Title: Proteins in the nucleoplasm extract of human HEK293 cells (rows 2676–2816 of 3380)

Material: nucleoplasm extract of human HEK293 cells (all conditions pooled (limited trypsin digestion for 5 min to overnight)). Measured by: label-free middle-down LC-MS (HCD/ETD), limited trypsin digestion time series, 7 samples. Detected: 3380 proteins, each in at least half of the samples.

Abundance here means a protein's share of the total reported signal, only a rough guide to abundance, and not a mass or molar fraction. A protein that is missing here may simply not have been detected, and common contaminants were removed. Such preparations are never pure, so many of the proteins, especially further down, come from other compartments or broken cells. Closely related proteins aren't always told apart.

{"Rank": 2676, "Gene": "KIN", "Accession": "O60870", "Description": "DNA/RNA-binding protein KIN17", "Abundance (ppm)": 11, "Seen in": "6/7", "Usual location": "nucleus and cytoplasm"}
{"Rank": 2677, "Gene": "CC2D1A", "Accession": "Q6P1N0", "Description": "Coiled-coil and C2 domain-containing protein 1A", "Abundance (ppm)": 11, "Seen in": "7/7", "Usual location": "cytoplasm and nucleus"}
{"Rank": 2678, "Gene": "TBCD", "Accession": "Q9BTW9", "Description": "Tubulin-specific chaperone D", "Abundance (ppm)": 11, "Seen in": "5/7", "Usual location": "cell junction and tight junction"}
{"Rank": 2679, "Gene": "DDX28", "Accession": "Q9NUL7", "Description": "Probable ATP-dependent RNA helicase DDX28", "Abundance (ppm)": 11, "Seen in": "7/7", "Usual location": "nucleus and mitochondrion"}
{"Rank": 2680, "Gene": "HS2ST1", "Accession": "Q7LGA3", "Description": "Heparan sulfate 2-O-sulfotransferase 1", "Abundance (ppm)": 11, "Seen in": "6/7", "Usual location": "Golgi"}
{"Rank": 2681, "Gene": "AUH", "Accession": "Q13825", "Description": "Methylglutaconyl-CoA hydratase, mitochondrial", "Abundance (ppm)": 11, "Seen in": "7/7", "Usual location": "mitochondrion"}
{"Rank": 2682, "Gene": "SLC35A4", "Accession": "L0R6Q1", "Description": "SLC35A4 upstream open reading frame protein", "Abundance (ppm)": 11, "Seen in": "7/7", "Usual location": "mitochondrion"}
{"Rank": 2683, "Gene": "ABI1", "Accession": "Q8IZP0", "Description": "Abl interactor 1", "Abundance (ppm)": 11, "Seen in": "7/7", "Usual location": "cytoplasm and nucleus"}
{"Rank": 2684, "Gene": "TWF2", "Accession": "Q6IBS0", "Description": "Twinfilin-2", "Abundance (ppm)": 11, "Seen in": "6/7", "Usual location": "cytoplasm and cytoskeleton"}
{"Rank": 2685, "Gene": "PEX14", "Accession": "O75381", "Description": "Peroxisomal membrane protein PEX14", "Abundance (ppm)": 11, "Seen in": "5/7", "Usual location": "peroxisome"}
{"Rank": 2686, "Gene": "NSMCE2", "Accession": "Q96MF7", "Description": "E3 SUMO-protein ligase NSE2", "Abundance (ppm)": 11, "Seen in": "7/7", "Usual location": "nucleus and chromosome"}
{"Rank": 2687, "Gene": "TKFC", "Accession": "Q3LXA3", "Description": "Triokinase/FMN cyclase", "Abundance (ppm)": 11, "Seen in": "7/7", "Usual location": ""}
{"Rank": 2688, "Gene": "TLE4", "Accession": "Q04727", "Description": "Transducin-like enhancer protein 4", "Abundance (ppm)": 11, "Seen in": "6/7", "Usual location": "nucleus"}
{"Rank": 2689, "Gene": "NUCB2", "Accession": "P80303", "Description": "Nucleobindin-2", "Abundance (ppm)": 11, "Seen in": "5/7", "Usual location": "Golgi and membrane"}
{"Rank": 2690, "Gene": "SNAPIN", "Accession": "O95295", "Description": "SNARE-associated protein Snapin", "Abundance (ppm)": 11, "Seen in": "7/7", "Usual location": "membrane and cytoplasm"}
{"Rank": 2691, "Gene": "LARP4B", "Accession": "Q92615", "Description": "La-related protein 4B", "Abundance (ppm)": 11, "Seen in": "7/7", "Usual location": "cytoplasm and cytosol"}
{"Rank": 2692, "Gene": "MXRA7", "Accession": "P84157", "Description": "Matrix-remodeling-associated protein 7", "Abundance (ppm)": 11, "Seen in": "7/7", "Usual location": "membrane"}
{"Rank": 2693, "Gene": "RNF169", "Accession": "Q8NCN4", "Description": "E3 ubiquitin-protein ligase RNF169", "Abundance (ppm)": 11, "Seen in": "7/7", "Usual location": "chromosome and nucleus"}
{"Rank": 2694, "Gene": "PDK3", "Accession": "Q15120", "Description": "[Pyruvate dehydrogenase (acetyl-transferring)] kinase isozyme 3, mitochondrial", "Abundance (ppm)": 11, "Seen in": "5/7", "Usual location": "mitochondrion"}
{"Rank": 2695, "Gene": "ATP6V0A1", "Accession": "Q93050", "Description": "V-type proton ATPase 116 kDa subunit a 1", "Abundance (ppm)": 11, "Seen in": "6/7", "Usual location": "cytoplasmic vesicle and clathrin-coated vesicle membrane"}
{"Rank": 2696, "Gene": "ATF7", "Accession": "P17544", "Description": "Cyclic AMP-dependent transcription factor ATF-7", "Abundance (ppm)": 11, "Seen in": "7/7", "Usual location": "nucleus and nucleoplasm"}
{"Rank": 2697, "Gene": "POLR2J", "Accession": "P52435", "Description": "DNA-directed RNA polymerase II subunit RPB11-a", "Abundance (ppm)": 11, "Seen in": "7/7", "Usual location": "nucleus"}
{"Rank": 2698, "Gene": "AGL", "Accession": "P35573", "Description": "Glycogen debranching enzyme", "Abundance (ppm)": 11, "Seen in": "6/7", "Usual location": "cytoplasm"}
{"Rank": 2699, "Gene": "GRB2", "Accession": "P62993", "Description": "Growth factor receptor-bound protein 2", "Abundance (ppm)": 11, "Seen in": "4/7", "Usual location": "nucleus and cytoplasm"}
{"Rank": 2700, "Gene": "UBAP2", "Accession": "Q5T6F2", "Description": "Ubiquitin-associated protein 2", "Abundance (ppm)": 11, "Seen in": "7/7", "Usual location": "nucleus and chromosome"}
{"Rank": 2701, "Gene": "MORC3", "Accession": "Q14149", "Description": "MORC family CW-type zinc finger protein 3", "Abundance (ppm)": 11, "Seen in": "7/7", "Usual location": "nucleus and nucleoplasm"}
{"Rank": 2702, "Gene": "DAXX", "Accession": "Q9UER7", "Description": "Death domain-associated protein 6", "Abundance (ppm)": 11, "Seen in": "7/7", "Usual location": "cytoplasm and nucleus"}
{"Rank": 2703, "Gene": "GTF3C2", "Accession": "Q8WUA4", "Description": "General transcription factor 3C polypeptide 2", "Abundance (ppm)": 11, "Seen in": "5/7", "Usual location": "nucleus"}
{"Rank": 2704, "Gene": "GIPC1", "Accession": "O14908", "Description": "PDZ domain-containing protein GIPC1", "Abundance (ppm)": 11, "Seen in": "7/7", "Usual location": "cytoplasm and membrane"}
{"Rank": 2705, "Gene": "ARFGAP2", "Accession": "Q8N6H7", "Description": "ADP-ribosylation factor GTPase-activating protein 2", "Abundance (ppm)": 11, "Seen in": "6/7", "Usual location": "cytoplasm and Golgi"}
{"Rank": 2706, "Gene": "SCO2", "Accession": "O43819", "Description": "Protein SCO2 homolog, mitochondrial", "Abundance (ppm)": 11, "Seen in": "7/7", "Usual location": "mitochondrion"}
{"Rank": 2707, "Gene": "ZNF106", "Accession": "Q9H2Y7", "Description": "Zinc finger protein 106", "Abundance (ppm)": 11, "Seen in": "7/7", "Usual location": "nucleus and nucleolus"}
{"Rank": 2708, "Gene": "MRRF", "Accession": "Q96E11", "Description": "Ribosome-recycling factor, mitochondrial", "Abundance (ppm)": 11, "Seen in": "7/7", "Usual location": "mitochondrion"}
{"Rank": 2709, "Gene": "RHOC", "Accession": "P08134", "Description": "Rho-related GTP-binding protein RhoC", "Abundance (ppm)": 11, "Seen in": "6/7", "Usual location": "cell membrane and cleavage furrow"}
{"Rank": 2710, "Gene": "CLGN", "Accession": "O14967", "Description": "Calmegin", "Abundance (ppm)": 11, "Seen in": "7/7", "Usual location": "endoplasmic reticulum"}
{"Rank": 2711, "Gene": "H0YC42", "Accession": "H0YC42", "Description": "Tumor protein D52", "Abundance (ppm)": 11, "Seen in": "7/7", "Usual location": ""}
{"Rank": 2712, "Gene": "APOOL", "Accession": "A0A087WUX8", "Description": "MICOS complex subunit MIC27", "Abundance (ppm)": 11, "Seen in": "7/7", "Usual location": ""}
{"Rank": 2713, "Gene": "DBR1", "Accession": "Q9UK59", "Description": "Lariat debranching enzyme", "Abundance (ppm)": 11, "Seen in": "5/7", "Usual location": "nucleus"}
{"Rank": 2714, "Gene": "SMARCD3", "Accession": "Q6STE5", "Description": "SWI/SNF-related matrix-associated actin-dependent regulator of chromatin subfamily D member 3", "Abundance (ppm)": 11, "Seen in": "7/7", "Usual location": "nucleus"}
{"Rank": 2715, "Gene": "NUBPL", "Accession": "Q8TB37", "Description": "Iron-sulfur cluster transfer protein NUBPL", "Abundance (ppm)": 11, "Seen in": "6/7", "Usual location": "mitochondrion"}
{"Rank": 2716, "Gene": "SEPHS2", "Accession": "Q99611", "Description": "Selenide, water dikinase 2", "Abundance (ppm)": 11, "Seen in": "7/7", "Usual location": ""}
{"Rank": 2717, "Gene": "C1orf52", "Accession": "Q8N6N3", "Description": "UPF0690 protein C1orf52", "Abundance (ppm)": 11, "Seen in": "6/7", "Usual location": ""}
{"Rank": 2718, "Gene": "MRPS24", "Accession": "Q96EL2", "Description": "Small ribosomal subunit protein uS3m", "Abundance (ppm)": 11, "Seen in": "5/7", "Usual location": "mitochondrion"}
{"Rank": 2719, "Gene": "XPR1", "Accession": "Q9UBH6", "Description": "Solute carrier family 53 member 1", "Abundance (ppm)": 11, "Seen in": "6/7", "Usual location": "cell membrane"}
{"Rank": 2720, "Gene": "KAT8", "Accession": "Q9H7Z6", "Description": "Histone acetyltransferase KAT8", "Abundance (ppm)": 11, "Seen in": "7/7", "Usual location": "nucleus and chromosome"}
{"Rank": 2721, "Gene": "NSUN5", "Accession": "Q96P11", "Description": "28S rRNA (cytosine-C(5))-methyltransferase", "Abundance (ppm)": 11, "Seen in": "7/7", "Usual location": "nucleus and nucleolus"}
{"Rank": 2722, "Gene": "TIGAR", "Accession": "Q9NQ88", "Description": "Fructose-2,6-bisphosphatase TIGAR", "Abundance (ppm)": 11, "Seen in": "7/7", "Usual location": "cytoplasm and nucleus"}
{"Rank": 2723, "Gene": "CRK", "Accession": "P46108", "Description": "Adapter molecule crk", "Abundance (ppm)": 11, "Seen in": "6/7", "Usual location": "cytoplasm and cell membrane"}
{"Rank": 2724, "Gene": "CENPB", "Accession": "P07199", "Description": "Major centromere autoantigen B", "Abundance (ppm)": 11, "Seen in": "7/7", "Usual location": "nucleus and chromosome"}
{"Rank": 2725, "Gene": "ACO1", "Accession": "P21399", "Description": "Cytoplasmic aconitate hydratase", "Abundance (ppm)": 11, "Seen in": "7/7", "Usual location": "cytoplasm and cytosol"}
{"Rank": 2726, "Gene": "TM9SF4", "Accession": "Q92544", "Description": "Transmembrane 9 superfamily member 4", "Abundance (ppm)": 11, "Seen in": "5/7", "Usual location": "membrane and Golgi"}
{"Rank": 2727, "Gene": "SENP1", "Accession": "Q9P0U3", "Description": "Sentrin-specific protease 1", "Abundance (ppm)": 11, "Seen in": "7/7", "Usual location": "nucleus and cytoplasm"}
{"Rank": 2728, "Gene": "SZRD1", "Accession": "Q7Z422", "Description": "SUZ RNA-binding domain-containing", "Abundance (ppm)": 11, "Seen in": "7/7", "Usual location": ""}
{"Rank": 2729, "Gene": "S100A10", "Accession": "P60903", "Description": "Protein S100-A10", "Abundance (ppm)": 11, "Seen in": "5/7", "Usual location": ""}
{"Rank": 2730, "Gene": "ADD2", "Accession": "P35612", "Description": "Beta-adducin", "Abundance (ppm)": 10, "Seen in": "7/7", "Usual location": "cytoplasm and cytoskeleton"}
{"Rank": 2731, "Gene": "RGPD3", "Accession": "A6NKT7", "Description": "RanBP2-like and GRIP domain-containing protein 3", "Abundance (ppm)": 10, "Seen in": "4/7", "Usual location": ""}
{"Rank": 2732, "Gene": "MIA2", "Accession": "Q96PC5", "Description": "Melanoma inhibitory activity protein 2", "Abundance (ppm)": 10, "Seen in": "6/7", "Usual location": "endoplasmic reticulum"}
{"Rank": 2733, "Gene": "FAM3C", "Accession": "Q92520", "Description": "Protein FAM3C", "Abundance (ppm)": 10, "Seen in": "5/7", "Usual location": "secreted and cytoplasmic vesicle"}
{"Rank": 2734, "Gene": "AAMDC", "Accession": "Q9H7C9", "Description": "Mth938 domain-containing protein", "Abundance (ppm)": 10, "Seen in": "6/7", "Usual location": "cytoplasm"}
{"Rank": 2735, "Gene": "MSI1", "Accession": "O43347", "Description": "RNA-binding protein Musashi homolog 1", "Abundance (ppm)": 10, "Seen in": "5/7", "Usual location": "cytoplasm and nucleus"}
{"Rank": 2736, "Gene": "SPECC1L", "Accession": "Q69YQ0", "Description": "Cytospin-A", "Abundance (ppm)": 10, "Seen in": "7/7", "Usual location": "cytoplasm and cytoskeleton"}
{"Rank": 2737, "Gene": "ITPR3", "Accession": "Q14573", "Description": "Inositol 1,4,5-trisphosphate-gated calcium channel ITPR3", "Abundance (ppm)": 10, "Seen in": "5/7", "Usual location": "endoplasmic reticulum and cytoplasmic vesicle"}
{"Rank": 2738, "Gene": "SHTN1", "Accession": "A0MZ66", "Description": "Shootin-1", "Abundance (ppm)": 10, "Seen in": "6/7", "Usual location": "perikaryon and cell projection"}
{"Rank": 2739, "Gene": "DIAPH1", "Accession": "O60610", "Description": "Protein diaphanous homolog 1", "Abundance (ppm)": 10, "Seen in": "7/7", "Usual location": "cell membrane and cell projection"}
{"Rank": 2740, "Gene": "ACBD3", "Accession": "Q9H3P7", "Description": "Golgi resident protein GCP60", "Abundance (ppm)": 10, "Seen in": "5/7", "Usual location": "Golgi and mitochondrion"}
{"Rank": 2741, "Gene": "PGM3", "Accession": "O95394", "Description": "Phosphoacetylglucosamine mutase", "Abundance (ppm)": 10, "Seen in": "6/7", "Usual location": ""}
{"Rank": 2742, "Gene": "ACAD10", "Accession": "Q6JQN1", "Description": "Acyl-CoA dehydrogenase family member 10", "Abundance (ppm)": 10, "Seen in": "7/7", "Usual location": ""}
{"Rank": 2743, "Gene": "ACAA1", "Accession": "P09110", "Description": "3-ketoacyl-CoA thiolase, peroxisomal", "Abundance (ppm)": 10, "Seen in": "7/7", "Usual location": "peroxisome"}
{"Rank": 2744, "Gene": "SNX9", "Accession": "Q9Y5X1", "Description": "Sorting nexin-9", "Abundance (ppm)": 10, "Seen in": "6/7", "Usual location": "cytoplasmic vesicle membrane and cell membrane"}
{"Rank": 2745, "Gene": "MCAT", "Accession": "Q8IVS2", "Description": "Malonyl-CoA-acyl carrier protein transacylase, mitochondrial", "Abundance (ppm)": 10, "Seen in": "5/7", "Usual location": "mitochondrion"}
{"Rank": 2746, "Gene": "MCUR1", "Accession": "Q96AQ8", "Description": "Mitochondrial calcium uniporter regulator 1", "Abundance (ppm)": 10, "Seen in": "7/7", "Usual location": "mitochondrion"}
{"Rank": 2747, "Gene": "SAMHD1", "Accession": "Q9Y3Z3", "Description": "Deoxynucleoside triphosphate triphosphohydrolase SAMHD1", "Abundance (ppm)": 10, "Seen in": "6/7", "Usual location": "nucleus and chromosome"}
{"Rank": 2748, "Gene": "ANAPC16", "Accession": "Q96DE5", "Description": "Anaphase-promoting complex subunit 16", "Abundance (ppm)": 10, "Seen in": "7/7", "Usual location": "cytoplasm and nucleus"}
{"Rank": 2749, "Gene": "COX7A2L", "Accession": "O14548", "Description": "Cytochrome c oxidase subunit 7A2-like, mitochondrial", "Abundance (ppm)": 10, "Seen in": "7/7", "Usual location": "mitochondrion"}
{"Rank": 2750, "Gene": "C1orf174", "Accession": "Q8IYL3", "Description": "UPF0688 protein C1orf174", "Abundance (ppm)": 10, "Seen in": "6/7", "Usual location": "nucleus"}
{"Rank": 2751, "Gene": "TONSL", "Accession": "Q96HA7", "Description": "Tonsoku-like protein", "Abundance (ppm)": 10, "Seen in": "7/7", "Usual location": "nucleus and chromosome"}
{"Rank": 2752, "Gene": "FAM98A", "Accession": "Q8NCA5", "Description": "Protein FAM98A", "Abundance (ppm)": 10, "Seen in": "7/7", "Usual location": ""}
{"Rank": 2753, "Gene": "SFXN4", "Accession": "Q6P4A7", "Description": "Sideroflexin-4", "Abundance (ppm)": 10, "Seen in": "7/7", "Usual location": "mitochondrion"}
{"Rank": 2754, "Gene": "GSK3B", "Accession": "P49841", "Description": "Glycogen synthase kinase-3 beta", "Abundance (ppm)": 10, "Seen in": "7/7", "Usual location": "cytoplasm and nucleus"}
{"Rank": 2755, "Gene": "CARS1", "Accession": "P49589", "Description": "Cysteine--tRNA ligase, cytoplasmic", "Abundance (ppm)": 10, "Seen in": "7/7", "Usual location": "cytoplasm"}
{"Rank": 2756, "Gene": "PLOD3", "Accession": "O60568", "Description": "Multifunctional procollagen lysine hydroxylase and glycosyltransferase LH3", "Abundance (ppm)": 10, "Seen in": "5/7", "Usual location": "rough endoplasmic reticulum and endoplasmic reticulum"}
{"Rank": 2757, "Gene": "CORO1A", "Accession": "P31146", "Description": "Coronin-1A", "Abundance (ppm)": 10, "Seen in": "7/7", "Usual location": "cytoplasm and cytoskeleton"}
{"Rank": 2758, "Gene": "USF1", "Accession": "P22415", "Description": "Upstream stimulatory factor 1", "Abundance (ppm)": 10, "Seen in": "7/7", "Usual location": "nucleus"}
{"Rank": 2759, "Gene": "TCF20", "Accession": "Q9UGU0", "Description": "Transcription factor 20", "Abundance (ppm)": 10, "Seen in": "7/7", "Usual location": "nucleus"}
{"Rank": 2760, "Gene": "CRABP2", "Accession": "P29373", "Description": "Cellular retinoic acid-binding protein 2", "Abundance (ppm)": 10, "Seen in": "7/7", "Usual location": "cytoplasm and endoplasmic reticulum"}
{"Rank": 2761, "Gene": "CHLSN", "Accession": "Q9BRJ6", "Description": "Protein cholesin", "Abundance (ppm)": 10, "Seen in": "5/7", "Usual location": "secreted"}
{"Rank": 2762, "Gene": "HPF1", "Accession": "Q9NWY4", "Description": "Histone PARylation factor 1", "Abundance (ppm)": 10, "Seen in": "5/7", "Usual location": "chromosome and nucleus"}
{"Rank": 2763, "Gene": "OARD1", "Accession": "Q9Y530", "Description": "ADP-ribose glycohydrolase OARD1", "Abundance (ppm)": 10, "Seen in": "6/7", "Usual location": "nucleus and nucleoplasm"}
{"Rank": 2764, "Gene": "PSPH", "Accession": "P78330", "Description": "Phosphoserine phosphatase", "Abundance (ppm)": 9.9, "Seen in": "7/7", "Usual location": "cytoplasm and cytosol"}
{"Rank": 2765, "Gene": "MED14", "Accession": "O60244", "Description": "Mediator of RNA polymerase II transcription subunit 14", "Abundance (ppm)": 9.9, "Seen in": "7/7", "Usual location": "nucleus"}
{"Rank": 2766, "Gene": "PARS2", "Accession": "Q7L3T8", "Description": "Probable proline--tRNA ligase, mitochondrial", "Abundance (ppm)": 9.9, "Seen in": "6/7", "Usual location": "mitochondrion"}
{"Rank": 2767, "Gene": "SMN1", "Accession": "Q16637", "Description": "Survival motor neuron protein", "Abundance (ppm)": 9.9, "Seen in": "5/7", "Usual location": "nucleus and gem"}
{"Rank": 2768, "Gene": "RIOX2", "Accession": "Q8IUF8", "Description": "Ribosomal oxygenase 2", "Abundance (ppm)": 9.9, "Seen in": "7/7", "Usual location": "nucleus and nucleolus"}
{"Rank": 2769, "Gene": "AP1G1", "Accession": "O43747", "Description": "AP-1 complex subunit gamma-1", "Abundance (ppm)": 9.9, "Seen in": "7/7", "Usual location": "Golgi and cytoplasmic vesicle"}
{"Rank": 2770, "Gene": "USF2", "Accession": "Q15853", "Description": "Upstream stimulatory factor 2", "Abundance (ppm)": 9.9, "Seen in": "7/7", "Usual location": "nucleus"}
{"Rank": 2771, "Gene": "ERO1A", "Accession": "Q96HE7", "Description": "ERO1-like protein alpha", "Abundance (ppm)": 9.9, "Seen in": "7/7", "Usual location": "endoplasmic reticulum and Golgi"}
{"Rank": 2772, "Gene": "QRICH1", "Accession": "Q2TAL8", "Description": "Transcriptional regulator QRICH1", "Abundance (ppm)": 9.9, "Seen in": "5/7", "Usual location": "nucleus and cytoplasm"}
{"Rank": 2773, "Gene": "SDF4", "Accession": "Q9BRK5", "Description": "45 kDa calcium-binding protein", "Abundance (ppm)": 9.9, "Seen in": "5/7", "Usual location": "Golgi and cytoplasm"}
{"Rank": 2774, "Gene": "PTGES2", "Accession": "Q9H7Z7", "Description": "Prostaglandin E synthase 2", "Abundance (ppm)": 9.9, "Seen in": "5/7", "Usual location": "Golgi and cytoplasm"}
{"Rank": 2775, "Gene": "NCKAP1", "Accession": "Q9Y2A7", "Description": "Nck-associated protein 1", "Abundance (ppm)": 9.9, "Seen in": "7/7", "Usual location": "cell membrane and cell projection"}
{"Rank": 2776, "Gene": "PPP6C", "Accession": "O00743", "Description": "Serine/threonine-protein phosphatase 6 catalytic subunit", "Abundance (ppm)": 9.8, "Seen in": "7/7", "Usual location": "mitochondrion and cytoplasm"}
{"Rank": 2777, "Gene": "RMDN3", "Accession": "Q96TC7", "Description": "Regulator of microtubule dynamics protein 3", "Abundance (ppm)": 9.8, "Seen in": "6/7", "Usual location": "mitochondrion and cytoplasm"}
{"Rank": 2778, "Gene": "BAZ2A", "Accession": "Q9UIF9", "Description": "Bromodomain adjacent to zinc finger domain protein 2A", "Abundance (ppm)": 9.8, "Seen in": "5/7", "Usual location": "nucleus and nucleolus"}
{"Rank": 2779, "Gene": "UQCR11", "Accession": "O14957", "Description": "Cytochrome b-c1 complex subunit 10", "Abundance (ppm)": 9.8, "Seen in": "7/7", "Usual location": "mitochondrion"}
{"Rank": 2780, "Gene": "RRAS2", "Accession": "P62070", "Description": "Ras-related protein R-Ras2", "Abundance (ppm)": 9.8, "Seen in": "7/7", "Usual location": "cell membrane and Golgi"}
{"Rank": 2781, "Gene": "LSG1", "Accession": "Q9H089", "Description": "Large subunit GTPase 1 homolog", "Abundance (ppm)": 9.8, "Seen in": "7/7", "Usual location": "cytoplasm and endoplasmic reticulum"}
{"Rank": 2782, "Gene": "CDKAL1", "Accession": "Q5VV42", "Description": "Threonylcarbamoyladenosine tRNA methylthiotransferase", "Abundance (ppm)": 9.8, "Seen in": "6/7", "Usual location": "endoplasmic reticulum"}
{"Rank": 2783, "Gene": "TOR1AIP2", "Accession": "Q8NFQ8", "Description": "Torsin-1A-interacting protein 2", "Abundance (ppm)": 9.8, "Seen in": "6/7", "Usual location": "endoplasmic reticulum and nucleus"}
{"Rank": 2784, "Gene": "STX16", "Accession": "O14662", "Description": "Syntaxin-16", "Abundance (ppm)": 9.7, "Seen in": "7/7", "Usual location": "Golgi and cytoplasm"}
{"Rank": 2785, "Gene": "TBCE", "Accession": "Q15813", "Description": "Tubulin-specific chaperone E", "Abundance (ppm)": 9.7, "Seen in": "6/7", "Usual location": "cytoplasm and cytoskeleton"}
{"Rank": 2786, "Gene": "NCAPG", "Accession": "Q9BPX3", "Description": "Condensin complex subunit 3", "Abundance (ppm)": 9.6, "Seen in": "7/7", "Usual location": "nucleus and cytoplasm"}
{"Rank": 2787, "Gene": "VPS28", "Accession": "Q9UK41", "Description": "Vacuolar protein sorting-associated protein 28 homolog", "Abundance (ppm)": 9.6, "Seen in": "7/7", "Usual location": "cell membrane and late endosome membrane"}
{"Rank": 2788, "Gene": "SMYD3", "Accession": "Q9H7B4", "Description": "Histone-lysine N-methyltransferase SMYD3", "Abundance (ppm)": 9.6, "Seen in": "6/7", "Usual location": "cytoplasm and nucleus"}
{"Rank": 2789, "Gene": "ORC5", "Accession": "O43913", "Description": "Origin recognition complex subunit 5", "Abundance (ppm)": 9.6, "Seen in": "7/7", "Usual location": "nucleus and chromosome"}
{"Rank": 2790, "Gene": "RTN4", "Accession": "Q9NQC3", "Description": "Reticulon-4", "Abundance (ppm)": 9.5, "Seen in": "4/7", "Usual location": "endoplasmic reticulum and cell membrane"}
{"Rank": 2791, "Gene": "RDH13", "Accession": "Q8NBN7", "Description": "Retinol dehydrogenase 13", "Abundance (ppm)": 9.5, "Seen in": "7/7", "Usual location": "mitochondrion"}
{"Rank": 2792, "Gene": "PSMF1", "Accession": "Q92530", "Description": "Proteasome inhibitor PI31 subunit", "Abundance (ppm)": 9.5, "Seen in": "6/7", "Usual location": "cytoplasm and endoplasmic reticulum"}
{"Rank": 2793, "Gene": "WASHC2A", "Accession": "Q641Q2", "Description": "WASH complex subunit 2A", "Abundance (ppm)": 9.5, "Seen in": "5/7", "Usual location": "early endosome membrane and cell membrane"}
{"Rank": 2794, "Gene": "GLRX", "Accession": "P35754", "Description": "Glutaredoxin-1", "Abundance (ppm)": 9.5, "Seen in": "6/7", "Usual location": "cytoplasm"}
{"Rank": 2795, "Gene": "UBL4A", "Accession": "P11441", "Description": "Ubiquitin-like protein 4A", "Abundance (ppm)": 9.5, "Seen in": "6/7", "Usual location": "cytoplasm and cytosol"}
{"Rank": 2796, "Gene": "PRORP", "Accession": "O15091", "Description": "Mitochondrial ribonuclease P catalytic subunit", "Abundance (ppm)": 9.5, "Seen in": "5/7", "Usual location": "mitochondrion"}
{"Rank": 2797, "Gene": "SPR", "Accession": "P35270", "Description": "Sepiapterin reductase", "Abundance (ppm)": 9.5, "Seen in": "7/7", "Usual location": "cytoplasm"}
{"Rank": 2798, "Gene": "COQ3", "Accession": "Q9NZJ6", "Description": "Ubiquinone biosynthesis O-methyltransferase, mitochondrial", "Abundance (ppm)": 9.5, "Seen in": "6/7", "Usual location": "mitochondrion"}
{"Rank": 2799, "Gene": "GAMT", "Accession": "Q14353", "Description": "Guanidinoacetate N-methyltransferase", "Abundance (ppm)": 9.5, "Seen in": "6/7", "Usual location": ""}
{"Rank": 2800, "Gene": "MED11", "Accession": "Q9P086", "Description": "Mediator of RNA polymerase II transcription subunit 11", "Abundance (ppm)": 9.5, "Seen in": "7/7", "Usual location": "nucleus"}
{"Rank": 2801, "Gene": "MTARC2", "Accession": "Q969Z3", "Description": "Mitochondrial amidoxime reducing component 2", "Abundance (ppm)": 9.5, "Seen in": "5/7", "Usual location": "mitochondrion and peroxisome"}
{"Rank": 2802, "Gene": "SEL1L", "Accession": "Q9UBV2", "Description": "Protein sel-1 homolog 1", "Abundance (ppm)": 9.5, "Seen in": "6/7", "Usual location": "endoplasmic reticulum"}
{"Rank": 2803, "Gene": "INTS5", "Accession": "Q6P9B9", "Description": "Integrator complex subunit 5", "Abundance (ppm)": 9.4, "Seen in": "7/7", "Usual location": "nucleus and cytoplasm"}
{"Rank": 2804, "Gene": "USP36", "Accession": "Q9P275", "Description": "Ubiquitin carboxyl-terminal hydrolase 36", "Abundance (ppm)": 9.4, "Seen in": "7/7", "Usual location": "nucleus and nucleolus"}
{"Rank": 2805, "Gene": "KLC2", "Accession": "Q9H0B6", "Description": "Kinesin light chain 2", "Abundance (ppm)": 9.4, "Seen in": "7/7", "Usual location": "cytoplasm and cytoskeleton"}
{"Rank": 2806, "Gene": "PTBP2", "Accession": "Q9UKA9", "Description": "Polypyrimidine tract-binding protein 2", "Abundance (ppm)": 9.4, "Seen in": "4/7", "Usual location": "nucleus"}
{"Rank": 2807, "Gene": "KYAT3", "Accession": "Q6YP21", "Description": "Kynurenine--oxoglutarate transaminase 3", "Abundance (ppm)": 9.4, "Seen in": "6/7", "Usual location": ""}
{"Rank": 2808, "Gene": "RHEB", "Accession": "Q15382", "Description": "GTP-binding protein Rheb", "Abundance (ppm)": 9.4, "Seen in": "6/7", "Usual location": "endomembrane system and lysosome"}
{"Rank": 2809, "Gene": "RAC3", "Accession": "P60763", "Description": "Ras-related C3 botulinum toxin substrate 3", "Abundance (ppm)": 9.4, "Seen in": "7/7", "Usual location": "cytoplasm and endomembrane system"}
{"Rank": 2810, "Gene": "TOLLIP", "Accession": "Q9H0E2", "Description": "Toll-interacting protein", "Abundance (ppm)": 9.3, "Seen in": "7/7", "Usual location": "cytoplasm and endosome"}
{"Rank": 2811, "Gene": "PSMA4", "Accession": "P25789", "Description": "Proteasome subunit alpha type-4", "Abundance (ppm)": 9.3, "Seen in": "6/7", "Usual location": "cytoplasm and nucleus"}
{"Rank": 2812, "Gene": "CCDC6", "Accession": "Q16204", "Description": "Coiled-coil domain-containing protein 6", "Abundance (ppm)": 9.3, "Seen in": "6/7", "Usual location": "cytoplasm and cytoskeleton"}
{"Rank": 2813, "Gene": "ZFP64", "Accession": "Q9NTW7", "Description": "Zinc finger protein 64", "Abundance (ppm)": 9.3, "Seen in": "7/7", "Usual location": "nucleus"}
{"Rank": 2814, "Gene": "PPFIA1", "Accession": "Q13136", "Description": "Liprin-alpha-1", "Abundance (ppm)": 9.3, "Seen in": "6/7", "Usual location": "cytoplasm and cell cortex"}
{"Rank": 2815, "Gene": "BICRA", "Accession": "Q9NZM4", "Description": "BRD4-interacting chromatin-remodeling complex-associated protein", "Abundance (ppm)": 9.3, "Seen in": "5/7", "Usual location": "nucleus"}
{"Rank": 2816, "Gene": "THNSL1", "Accession": "Q8IYQ7", "Description": "Threonine synthase-like 1", "Abundance (ppm)": 9.3, "Seen in": "5/7", "Usual location": ""}